Phosphoglycerate kinase (PGK1) in Callithrix jacchus

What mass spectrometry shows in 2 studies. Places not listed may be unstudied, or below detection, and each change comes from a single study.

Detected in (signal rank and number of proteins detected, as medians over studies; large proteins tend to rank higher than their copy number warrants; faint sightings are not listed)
- testicular peritubular cells  #120 of 2200 (1 study)
- testis  #160 of 2500 (1 study)

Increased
- bleomycin (25 µg/ml, 24 h, analysed after 10 days) vs DMSO vehicle, in immortalized marmoset testicular peritubular cells (iMKTPC) in culture: 1.6x (n=4)